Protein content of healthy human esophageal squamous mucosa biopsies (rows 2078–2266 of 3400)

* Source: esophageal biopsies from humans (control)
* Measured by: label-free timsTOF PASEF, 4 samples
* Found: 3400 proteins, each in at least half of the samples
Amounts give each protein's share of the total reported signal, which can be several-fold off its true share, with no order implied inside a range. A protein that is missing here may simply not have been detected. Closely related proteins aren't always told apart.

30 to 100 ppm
Acetoacetyl-CoA synthetase (AACS); Alanine--tRNA ligase, mitochondrial (AARS2); Complex I assembly factor ACAD9, mitochondrial (ACAD9); Angiotensin-converting enzyme (ACE); Low molecular weight phosphotyrosine protein phosphatase (ACP1); Medium-chain acyl-CoA ligase ACSF2, mitochondrial (ACSF2); Acetyl-coenzyme A synthetase 2-like, mitochondrial (ACSS1); Adenosine deaminase (ADA); Alcohol dehydrogenase class-3 (ADH5); Activator of 90 kDa heat shock protein ATPase homolog 1 (AHSA1); Aldo-keto reductase family 1 member C3 (AKR1C3); Fructose-bisphosphate aldolase B (ALDOB); Polyunsaturated fatty acid lipoxygenase ALOX12 (ALOX12).
Ankyrin-2 (ANK2); AP-1 complex subunit gamma-1 (AP1G1); AP-3 complex subunit sigma-1 (AP3S1); Adipocyte plasma membrane-associated protein (APMAP); Apolipoprotein L2 (APOL2); Arf-GAP with Rho-GAP domain, ANK repeat and PH domain-containing protein 1 (ARAP1); Brefeldin A-inhibited guanine nucleotide-exchange protein 1 (ARFGEF1); 2-oxoisovalerate dehydrogenase subunit alpha, mitochondrial (BCKDHA); Myc box-dependent-interacting protein 1 (BIN1); Bridging integrator 3 (BIN3); BRO1 domain-containing protein BROX (BROX); Complement C5 (C5); Chromobox protein homolog 5 (CBX5).
Coiled-coil and C2 domain-containing protein 1A (CC2D1A); Cell division cycle and apoptosis regulator protein 1 (CCAR1); Cell cycle and apoptosis regulator protein 2 (CCAR2); Chymotrypsin-like elastase family member 2A (CELA2A); Charged multivesicular body protein 4c (CHMP4C); Cytoskeleton-associated protein 5 (CKAP5); Chymase (CMA1); N-acylneuraminate cytidylyltransferase (CMAS); Procollagen galactosyltransferase 1 (COLGALT1); Mast cell carboxypeptidase A (CPA3); Cyclic AMP-responsive element-binding protein 1 (CREB1); Lambda-crystallin homolog (CRYL1); Dipeptidyl peptidase 1 (CTSC).
Cathepsin G (CTSG); Probable ATP-dependent RNA helicase DDX23 (DDX23); Diacylglycerol kinase alpha (DGKA); Disco-interacting protein 2 homolog B (DIP2B); Exosome complex exonuclease RRP44 (DIS3); Dystrophin (DMD); Dynein axonemal heavy chain 6 (DNAH6); DnaJ homolog subfamily B member 11 (DNAJB11); DnaJ homolog subfamily C member 8 (DNAJC8); Dual oxidase maturation factor 1 (DUOXA1); Dual specificity protein phosphatase 3 (DUSP3); Ethylmalonyl-CoA decarboxylase (ECHDC1); Enoyl-CoA delta isomerase 2 (ECI2).
ER membrane protein complex subunit 2 (EMC2); Endoplasmic reticulum aminopeptidase 1 (ERAP1); ERC protein 2 (ERC2); Erlin-1 (ERLIN1); Fatty acid 2-hydroxylase (FA2H); Protein FAM114A2 (FAM114A2); Protein FAM3B (FAM3B); Protein FAM3C (FAM3C); Protein FAM83B (FAM83B); Fructosamine-3-kinase (FN3K); Fibrous sheath-interacting protein 2 (FSIP2); UAP56-interacting factor (FYTTD1); Cyclin-G-associated kinase (GAK).
Polypeptide N-acetylgalactosaminyltransferase 5 (GALNT5); Trifunctional purine biosynthetic protein adenosine-3 (GART); Transcriptional repressor p66-alpha (GATAD2A); Golgi to ER traffic protein 4 homolog (GET4); Gamma-glutamyl hydrolase (GGH); Golgi apparatus protein 1 (GLG1); Mannose-1-phosphate guanylyltransferase catalytic subunit beta (GMPPB); GMP synthase [glutamine-hydrolyzing] (GMPS); Glucosamine 6-phosphate N-acetyltransferase (GNPNAT1); Cell surface A33 antigen (GPA33); GRIP1-associated protein 1 (GRIPAP1); PTB domain-containing engulfment adapter protein 1 (GULP1); Very-long-chain (3R)-3-hydroxyacyl-CoA dehydratase 3 (HACD3).
Protein HID1 (HID1); Signal peptide peptidase (HM13); Hydroxymethylglutaryl-CoA synthase, mitochondrial (HMGCS2); Heme oxygenase 1 (HMOX1); Heat shock protein beta-6 (HSPB6); Immunoglobulin-binding protein 1 (IGBP1); NF-kappa-B essential modulator (IKBKG); Scaffold protein ILK (ILK); Importin-7 (IPO7); Integrin alpha-5 (ITGA5); Integrin alpha-V (ITGAV); Inositol-trisphosphate 3-kinase C (ITPKC); Importin subunit alpha-4 (KPNA3).
Importin subunit alpha-3 (KPNA4); Keratin, type I cuticular Ha6 (KRT36); Kynurenine--oxoglutarate transaminase 3 (KYAT3); U6 snRNA-associated Sm-like protein LSm4 (LSM4); Lactotransferrin (LTF); Protein mago nashi homolog (MAGOH); Amine oxidase [flavin-containing] B (MAOB); Ensconsin (MAP7); Methylcrotonoyl-CoA carboxylase subunit alpha, mitochondrial (MCCC1); NADP-dependent malic enzyme (ME1); MTOR-associated protein MEAK7 (MEAK7); Microfibrillar-associated protein 1 (MFAP1); Melanoma inhibitory activity protein 2 (MIA2).
Malectin (MLEC); Methylmalonyl-CoA mutase, mitochondrial (MMUT); Large ribosomal subunit protein mL39 (MRPL39); Large ribosomal subunit protein uL4m (MRPL4); Large ribosomal subunit protein mL46 (MRPL46); Small ribosomal subunit protein mS23 (MRPS23); Small ribosomal subunit protein mS31 (MRPS31); Mitochondrial carrier homolog 1 (MTCH1); Unconventional myosin-Ie (MYO1E); Neutral cholesterol ester hydrolase 1 (NCEH1); NADH dehydrogenase [ubiquinone] 1 alpha subcomplex assembly factor 2 (NDUFAF2); Protein NEDD1 (NEDD1); NHS-like protein 3 (NHSL3).
Cytosolic purine 5'-nucleotidase (NT5C2); Cancer-related nucleoside-triphosphatase (NTPCR); FMR1-interacting protein NUFIP2 (NUFIP2); Nuclear pore complex protein Nup155 (NUP155); Ornithine aminotransferase, mitochondrial (OAT); OTU domain-containing protein 4 (OTUD4); Platelet-activating factor acetylhydrolase IB subunit beta (PAFAH1B1); Mitochondrial import inner membrane translocase subunit TIM16 (PAM16); Protein PAXX (PAXX); Phenazine biosynthesis-like domain-containing protein (PBLD); Propionyl-CoA carboxylase beta chain, mitochondrial (PCCB); Protein disulfide-isomerase A2 (PDIA2); Proline-, glutamic acid- and leucine-rich protein 1 (PELP1).
Xaa-Pro dipeptidase (PEPD); Prefoldin subunit 1 (PFDN1); Phosphatidylinositol 5-phosphate 4-kinase type-2 gamma (PIP4K2C); DNA-directed RNA polymerase II subunit RPB1 (POLR2A); DNA-directed RNA polymerases I, II, and III subunit RPABC1 (POLR2E); Serum paraoxonase/arylesterase 1 (PON1); Liprin-beta-2 (PPFIBP2); Serine/threonine-protein phosphatase 4 regulatory subunit 1 (PPP4R1); Proteasome inhibitor PI31 subunit (PSMF1); Prostaglandin F2 receptor negative regulator (PTGFRN); Focal adhesion kinase 1 (PTK2); Guanine nucleotide exchange factor MSS4 (RABIF); DNA repair protein RAD50 (RAD50).
RNA-binding protein 25 (RBM25); Protein RCC2 (RCC2); Reticulocalbin-1 (RCN1); Ammonium transporter Rh type C (RHCG); Rho-associated protein kinase 2 (ROCK2); Replication protein A 32 kDa subunit (RPA2); RRP12-like protein (RRP12); Histone deacetylase complex subunit SAP18 (SAP18); U4/U6.U5 tri-snRNP-associated protein 1 (SART1); Saccharopine dehydrogenase-like oxidoreductase (SCCPDH); Protein scribble homolog (SCRIB); N-terminal kinase-like protein (SCYL1); Protein transport protein Sec61 subunit alpha isoform 1 (SEC61A1).
Methanethiol oxidase (SELENBP1); Selenoprotein F (SELENOF); Septin-5 (SEPTIN5); Alpha-2-antiplasmin (SERPINF2); NAD-dependent protein deacetylase sirtuin-2 (SIRT2); Stromal membrane-associated protein 1 (SMAP1); SWI/SNF-related matrix-associated actin-dependent regulator of chromatin subfamily A member 4 (SMARCA4); SWI/SNF complex subunit SMARCC1 (SMARCC1); Structural maintenance of chromosomes protein 2 (SMC2); Synaptosomal-associated protein 29 (SNAP29); C-Jun-amino-terminal kinase-interacting protein 4 (SPAG9); Signal peptidase complex subunit 3 (SPCS3); Sepiapterin reductase (SPR).
Serine palmitoyltransferase 2 (SPTLC2); Serine/arginine-rich splicing factor 11 (SRSF11); Striatin-4 (STRN4); Syntaxin-5 (STX5); Syntaxin-6 (STX6); Surfeit locus protein 4 (SURF4); Switch-associated protein 70 (SWAP70); Nesprin-2 (SYNE2); Synaptojanin-2-binding protein (SYNJ2BP); TBC1 domain family member 2A (TBC1D2); Tyrosyl-DNA phosphodiesterase 1 (TDP1); Protein-glutamine gamma-glutamyltransferase 2 (TGM2); Thrombospondin type-1 domain-containing protein 4 (THSD4).
Transmembrane emp24 domain-containing protein 4 (TMED4); DNA topoisomerase 1 (TOP1); Quinone oxidoreductase PIG3 (TP53I3); Thyroid receptor-interacting protein 11 (TRIP11); Thioredoxin reductase 1, cytoplasmic (TXNRD1); Cytochrome b-c1 complex subunit Rieske, mitochondrial (UQCRFS1); Prefoldin subunit 3 (VBP1).